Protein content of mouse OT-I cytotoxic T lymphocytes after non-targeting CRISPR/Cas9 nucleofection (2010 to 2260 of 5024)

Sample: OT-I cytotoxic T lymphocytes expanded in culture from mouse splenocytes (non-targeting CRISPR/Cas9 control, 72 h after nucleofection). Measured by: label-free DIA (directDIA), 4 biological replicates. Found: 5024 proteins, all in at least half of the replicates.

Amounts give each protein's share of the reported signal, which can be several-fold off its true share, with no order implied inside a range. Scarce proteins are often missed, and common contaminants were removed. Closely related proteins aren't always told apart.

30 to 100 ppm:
symbol,accession,protein
Abi3,Q8BYZ1,ABI gene family member 3
Actn1,Q7TPR4,Alpha-actinin-1
Ada,P03958,Adenosine deaminase
Ahcyl2,Q68FL4,Putative adenosylhomocysteinase 3
Ak3,Q9WTP7,"GTP:AMP phosphotransferase AK3, mitochondrial"
Appl1,Q8K3H0,DCC-interacting protein 13-alpha
Arf5,P84084,ADP-ribosylation factor 5
Arhgap25,Q8BYW1,Rho GTPase-activating protein 25
Atad1,Q9D5T0,Outer mitochondrial transmembrane helix translocase
Atg3,Q9CPX6,Ubiquitin-like-conjugating enzyme ATG3
Atp2b4,Q6Q477,Plasma membrane calcium-transporting ATPase 4
Atp6v1h,Q8BVE3,V-type proton ATPase subunit H
Atrx,Q61687,Transcriptional regulator ATRX
Brd2,Q7JJ13,Bromodomain-containing protein 2
Brd4,Q9ESU6,Bromodomain-containing protein 4
Btaf1,E9QAE3,B-TFIID TATA-box-binding protein-associated factor 1
Casp1,P29452,Caspase-1
Ccdc124,Q9D8X2,Coiled-coil domain-containing protein 124
Cd2bp2,Q9CWK3,CD2 antigen cytoplasmic tail-binding protein 2
Cd3d,P04235,T-cell surface glycoprotein CD3 delta chain
Cdc40,Q9DC48,Pre-mRNA-processing factor 17
Cdk9,Q99J95,Cyclin-dependent kinase 9
Chaf1b,Q9D0N7,Chromatin assembly factor 1 subunit B
Clip1,Q922J3,CAP-Gly domain-containing linker protein 1
Coasy,Q9DBL7,Bifunctional coenzyme A synthase
Cops5,O35864,COP9 signalosome complex subunit 5
Cr1l,Q64735,Complement component receptor 1-like protein
Creld2,Q9CYA0,Protein disulfide isomerase Creld2
Csrp1,P97315,Cysteine and glycine-rich protein 1
Ctdp1,Q7TSG2,RNA polymerase II subunit A C-terminal domain phosphatase
Ctsc,P97821,Dipeptidyl peptidase 1
Ctss,O70370,Cathepsin S
Dcaf1,Q80TR8,DDB1- and CUL4-associated factor 1
Dcaf13,Q6PAC3,DDB1- and CUL4-associated factor 13
Dctn4,Q8CBY8,Dynactin subunit 4
Ddi2,A2ADY9,Protein DDI1 homolog 2
Ddx10,Q80Y44,Probable ATP-dependent RNA helicase DDX10
Ddx24,Q9ESV0,ATP-dependent RNA helicase DDX24
Ddx3y,Q62095,ATP-dependent RNA helicase DDX3Y
Ddx41,Q91VN6,Probable ATP-dependent RNA helicase DDX41
Ddx51,Q6P9R1,ATP-dependent RNA helicase DDX51
Degs1,O09005,Sphingolipid delta(4)-desaturase DES1
Dnaaf5,B9EJR8,Dynein axonemal assembly factor 5
Dnaja3,Q99M87,"DnaJ homolog subfamily A member 3, mitochondrial"
Dynlrb1,P62627,Dynein light chain roadblock-type 1
Efl1,Q8C0D5,Elongation factor-like GTPase 1
Eif2ak2,Q03963,"Interferon-induced, double-stranded RNA-activated protein kinase"
Eif2b1,Q99LC8,Translation initiation factor eIF2B subunit alpha
Eif2b2,Q99LD9,Translation initiation factor eIF2B subunit beta
Eif2d,Q61211,Eukaryotic translation initiation factor 2D
Eml2,Q7TNG5,Echinoderm microtubule-associated protein-like 2
Eri1,Q7TMF2,3'-5' exoribonuclease 1
Exosc2,Q8VBV3,Exosome complex component RRP4
Exosc3,Q7TQK4,Exosome complex component RRP40
Exosc4,Q921I9,Exosome complex component RRP41
Exosc5,Q9CRA8,Exosome complex component RRP46
Exosc6,Q8BTW3,Exosome complex component MTR3
Fam98a,Q3TJZ6,Protein FAM98A
Fyb1,O35601,FYN-binding protein 1
Gale,Q8R059,UDP-glucose 4-epimerase
Helb,Q6NVF4,DNA helicase B
Hgh1,Q8C3I8,Protein HGH1 homolog
Hibadh,Q99L13,"3-hydroxyisobutyrate dehydrogenase, mitochondrial"
Hpcal1,P62748,Hippocalcin-like protein 1
Ints3,Q7TPD0,Integrator complex subunit 3
Isoc1,Q91V64,Isochorismatase domain-containing protein 1
Itsn2,Q9Z0R6,Intersectin-2
Iws1,Q8C1D8,Protein IWS1 homolog
Jund,P15066,Transcription factor JunD
Keap1,Q9Z2X8,Kelch-like ECH-associated protein 1
Ktn1,Q61595,Kinectin
Lamp2,P17047,Lysosome-associated membrane glycoprotein 2
Limd2,Q8BGB5,LIM domain-containing protein 2
Lpxn,Q99N69,Leupaxin
Lrch4,Q921G6,Leucine-rich repeat and calponin homology domain-containing protein 4
Lsm14a,Q8K2F8,Protein LSM14 homolog A
Lsm3,P62311,U6 snRNA-associated Sm-like protein LSm3
Lsm6,P62313,U6 snRNA-associated Sm-like protein LSm6
Mak16,Q8BGS0,Protein MAK16 homolog
Mapkapk3,Q3UMW7,MAP kinase-activated protein kinase 3
Mia2,Q91ZV0,Melanoma inhibitory activity protein 2
Mlkl,Q9D2Y4,Mixed lineage kinase domain-like protein
Mrpl11,Q9CQF0,Large ribosomal subunit protein uL11m
Mrpl39,Q9JKF7,Large ribosomal subunit protein mL39
Mrps30,Q9D0G0,Large ribosomal subunit protein mL65
Mtpap,Q9D0D3,"Poly(A) RNA polymerase, mitochondrial"
Mycbp,Q9EQS3,c-Myc-binding protein
Ncapg2,Q6DFV1,Condensin-2 complex subunit G2
Ncln,Q8VCM8,BOS complex subunit NCLN
Ncoa5,Q91W39,Nuclear receptor coactivator 5
Ndc1,Q8VCB1,Nucleoporin NDC1
Nfil3,O08750,Nuclear factor interleukin-3-regulated protein
Nmral1,Q8K2T1,NmrA-like family domain-containing protein 1
Nnt,Q61941,"NAD(P) transhydrogenase, mitochondrial"
Nol10,Q5RJG1,Nucleolar protein 10
Nptn,P97300,Neuroplastin
Nt5c3b,Q3UFY7,7-methylguanosine phosphate-specific 5'-nucleotidase
Nufip2,Q5F2E7,FMR1-interacting protein NUFIP2
Opa1,P58281,"Dynamin-like GTPase OPA1, mitochondrial"
Osgep,Q8BWU5,tRNA N6-adenosine threonylcarbamoyltransferase
Pcyt2,Q922E4,Ethanolamine-phosphate cytidylyltransferase
Pgm2,Q7TSV4,Phosphopentomutase
Pi4ka,E9Q3L2,Phosphatidylinositol 4-kinase alpha
Poldip2,Q91VA6,Polymerase delta-interacting protein 2
Pole,Q9WVF7,DNA polymerase epsilon catalytic subunit A
Polr1g,Q76KJ5,DNA-directed RNA polymerase I subunit RPA34
Pom121,Q8K3Z9,Nuclear envelope pore membrane protein POM 121
Ppan,Q91YU8,Suppressor of SWI4 1 homolog
Ppif,Q99KR7,"Peptidyl-prolyl cis-trans isomerase F, mitochondrial"
Ppp1r10,Q80W00,Serine/threonine-protein phosphatase 1 regulatory subunit 10
Ppp1r14b,Q62084,Protein phosphatase 1 regulatory subunit 14B
Ppp2r5c,Q60996,Serine/threonine-protein phosphatase 2A 56 kDa regulatory subunit gamma isoform
Ppp4r2,Q0VGB7,Serine/threonine-protein phosphatase 4 regulatory subunit 2
Preb,Q9WUQ2,Guanine nucleotide-exchange factor SEC12
Prim1,P20664,DNA primase small subunit
Prps2,Q9CS42,Ribose-phosphate pyrophosphokinase 2
Prpsap1,Q9D0M1,Phosphoribosyl pyrophosphate synthase-associated protein 1
Psme4,Q5SSW2,Proteasome activator complex subunit 4
Psmf1,Q8BHL8,Proteasome inhibitor PI31 subunit
Ptpn2,Q06180,Tyrosine-protein phosphatase non-receptor type 2
Ptpn23,Q6PB44,Tyrosine-protein phosphatase non-receptor type 23
Pwp1,Q99LL5,Periodic tryptophan protein 1 homolog
Pycr3,Q9DCC4,Pyrroline-5-carboxylate reductase 3
Rabggta,Q9JHK4,Geranylgeranyl transferase type-2 subunit alpha
Rbbp5,Q8BX09,Retinoblastoma-binding protein 5
Rbl1,Q64701,Retinoblastoma-like protein 1
Rbm10,Q99KG3,RNA-binding protein 10
Rbm34,Q8C5L7,RNA-binding protein 34
Rbm42,Q91V81,RNA-binding protein 42
Rela,Q04207,Transcription factor p65
Rnf40,Q3U319,E3 ubiquitin-protein ligase BRE1B
Rpap3,Q9D706,RNA polymerase II-associated protein 3
Rpp30,O88796,Ribonuclease P protein subunit p30
Rrp7a,Q9D1C9,Ribosomal RNA-processing protein 7 homolog A
RtcA,Q9D7H3,RNA 3'-terminal phosphate cyclase
Rtf1,A2AQ19,RNA polymerase-associated protein RTF1 homolog
Scd1,P13516,Acyl-CoA desaturase 1
Sdf4,Q61112,45 kDa calcium-binding protein
Sdhd,Q9CXV1,"Succinate dehydrogenase [ubiquinone] cytochrome b small subunit, mitochondrial"
Sec11c,Q9D8V7,Signal peptidase complex catalytic subunit SEC11C
Sec24b,Q80ZX0,"Sec24-related gene family, member B (S. cerevisiae)"
Sec61g,P60060,Protein transport protein Sec61 subunit gamma
Setd3,Q91WC0,Actin-histidine N-methyltransferase
Sf3a2,Q62203,Splicing factor 3A subunit 2
Slc25a24,Q8BMD8,Mitochondrial adenyl nucleotide antiporter SLC25A24
Slc29a1,Q9JIM1,Equilibrative nucleoside transporter 1
Slx9,P58468,Ribosome biogenesis protein SLX9 homolog
Snrpc,Q62241,U1 small nuclear ribonucleoprotein C
Snx6,Q6P8X1,Sorting nexin-6
Sp100,O35892,Nuclear autoantigen Sp-100
Sqstm1,Q64337,Sequestosome-1
Stard4,Q99JV5,StAR-related lipid transfer protein 4
Swap70,Q6A028,Switch-associated protein 70
Them6,Q80ZW2,Protein THEM6
Thoc1,Q8R3N6,THO complex subunit 1
Thumpd3,P97770,tRNA (guanine(6)-N(2))-methyltransferase THUMP3
Tmed2,Q9R0Q3,Transmembrane emp24 domain-containing protein 2
Tmem33,Q9CR67,Transmembrane protein 33
Tmem9b,Q9JJR8,Transmembrane protein 9B
Tpp1,O89023,Tripeptidyl-peptidase 1
Trim14,Q8BVW3,Tripartite motif-containing protein 14
Tsg101,Q61187,Tumor susceptibility gene 101 protein
Txndc9,Q9CQ79,Thioredoxin domain-containing protein 9
Ube2t,Q9CQ37,Ubiquitin-conjugating enzyme E2 T
Ube2z,Q3UE37,Ubiquitin-conjugating enzyme E2 Z
Ubqln2,Q9QZM0,Ubiquilin-2
Ufl1,Q8CCJ3,E3 UFM1-protein ligase 1
Uqcrq,Q9CQ69,Cytochrome b-c1 complex subunit 8
Urb2,E9Q7L1,URB2 ribosome biogenesis 2 homolog (S. cerevisiae)
Usp25,P57080,Ubiquitin carboxyl-terminal hydrolase 25
Utp25,Q8BTT6,U3 small nucleolar RNA-associated protein 25 homolog
Vcpip1,Q8CDG3,Deubiquitinating protein VCPIP1
Wapl,Q65Z40,Wings apart-like protein homolog
Wdr82,Q8BFQ4,WD repeat-containing protein 82

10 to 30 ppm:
gene,accession,description
Adpgk,Q8VDL4,ADP-dependent glucokinase
Agk,Q9ESW4,"Acylglycerol kinase, mitochondrial"
Ak4,Q9WUR9,"Adenylate kinase 4, mitochondrial"
Akap13,E9Q394,A-kinase anchor protein 13
Ap3m1,Q9JKC8,AP-3 complex subunit mu-1
Arl2,Q9D0J4,ADP-ribosylation factor-like protein 2
Camk2g,Q923T9,Calcium/calmodulin-dependent protein kinase type II subunit gamma
Camk4,P08414,Calcium/calmodulin-dependent protein kinase type IV
Chtop,Q9CY57,Chromatin target of PRMT1 protein
Cisd2,Q9CQB5,CDGSH iron-sulfur domain-containing protein 2
Ctdspl2,Q8BG15,CTD small phosphatase-like protein 2
Ctla2a,P12399,Protein CTLA-2-alpha
Ctr9,Q62018,RNA polymerase-associated protein CTR9 homolog
Dap3,Q9ER88,Small ribosomal subunit protein mS29
Dhcr7,O88455,7-dehydrocholesterol reductase
Dohh,Q99LN9,Deoxyhypusine hydroxylase
Emc7,Q9EP72,Endoplasmic reticulum membrane protein complex subunit 7
Eml4,Q3UMY5,Echinoderm microtubule-associated protein-like 4
Ermp1,Q3UVK0,Endoplasmic reticulum metallopeptidase 1
Ethe1,Q9DCM0,"Persulfide dioxygenase ETHE1, mitochondrial"
Exoc4,O35382,Exocyst complex component 4
Gimap5,Q8BWF2,GTPase IMAP family member 5
Gltp,Q9JL62,Glycolipid transfer protein
Gmip,Q6PGG2,GEM-interacting protein
H1-0,P10922,Histone H1.0
Hacd3,Q8K2C9,Very-long-chain (3R)-3-hydroxyacyl-CoA dehydratase 3
Igbp1,Q61249,Immunoglobulin-binding protein 1
Kpna6,O35345,Importin subunit alpha-7
Lig3,P97386,DNA ligase 3
Lrba,Q9ESE1,Lipopolysaccharide-responsive and beige-like anchor protein
Ly9,Q01965,T-lymphocyte surface antigen Ly-9
Magt1,Q9CQY5,Dolichyl-diphosphooligosaccharide--protein glycosyltransferase subunit MAGT1
Mesd,Q9ERE7,LRP chaperone MESD
Mndal,D0QMC3,Myeloid cell nuclear differentiation antigen-like protein
Mrpl46,Q9EQI8,Large ribosomal subunit protein mL46
Ndufa4,Q62425,Cytochrome c oxidase subunit NDUFA4
Necap2,Q9D1J1,Adaptin ear-binding coat-associated protein 2
Nek7,Q9ES74,Serine/threonine-protein kinase Nek7
Nfkb2,Q9WTK5,Nuclear factor NF-kappa-B p100 subunit
Ngdn,Q9DB96,Neuroguidin
Nosip,Q9D6T0,Nitric oxide synthase-interacting protein
Npepl1,Q6NSR8,Probable aminopeptidase NPEPL1
Nsa2,Q9CR47,Ribosome biogenesis protein NSA2 homolog
Nubp1,Q9R060,Cytosolic Fe-S cluster assembly factor NUBP1
Nudcd1,Q6PIP5,NudC domain-containing protein 1
Otud4,B2RRE7,OTU domain-containing protein 4
P01851,P01851,T-cell receptor beta-2 chain C region
Pacs1,Q8K212,Phosphofurin acidic cluster sorting protein 1
Pfdn4,E9Q6U4,Prefoldin subunit 4
Pgam5,Q8BX10,"Serine/threonine-protein phosphatase PGAM5, mitochondrial"
Plp2,Q9R1Q7,Proteolipid protein 2
Pole3,Q9JKP7,DNA polymerase epsilon subunit 3
Pop1,Q8K205,"Processing of 1, ribonuclease P/MRP family, (S. cerevisiae)"
Prkaa1,Q5EG47,5'-AMP-activated protein kinase catalytic subunit alpha-1
Prpf38a,Q4FK66,Pre-mRNA-splicing factor 38A
Prrc1,Q3UPH1,Protein PRRC1
Rab35,Q6PHN9,Ras-related protein Rab-35
Racgap1,Q9WVM1,Rac GTPase-activating protein 1
Rbm19,Q8R3C6,Probable RNA-binding protein 19
Rbms1,Q91W59,"RNA-binding motif, single-stranded-interacting protein 1"
Rexo4,Q6PAQ4,RNA exonuclease 4
Rnf126,Q91YL2,E3 ubiquitin-protein ligase RNF126
Scamp3,O35609,Secretory carrier-associated membrane protein 3
Snx12,O70493,Sorting nexin-12
Sptlc2,P97363,Serine palmitoyltransferase 2
Stim1,P70302,Stromal interaction molecule 1
Strbp,Q91WM1,Spermatid perinuclear RNA-binding protein
Tars3,Q8BLY2,"Threonine--tRNA ligase 2, cytoplasmic"
Thoc6,Q5U4D9,THO complex subunit 6 homolog
Tmed7,D3YZZ5,Transmembrane p24-trafficking protein 7
Tra2a,Q6PFR5,Transformer-2 protein homolog alpha
Trappc3,O55013,Trafficking protein particle complex subunit 3
Urod,P70697,Uroporphyrinogen decarboxylase
Usp24,B1AY13,Ubiquitin carboxyl-terminal hydrolase 24
Wdr55,Q9CX97,WD repeat-containing protein 55
Zc3h4,Q6ZPZ3,Zinc finger CCCH domain-containing protein 4
Zranb2,Q9R020,Zinc finger Ran-binding domain-containing protein 2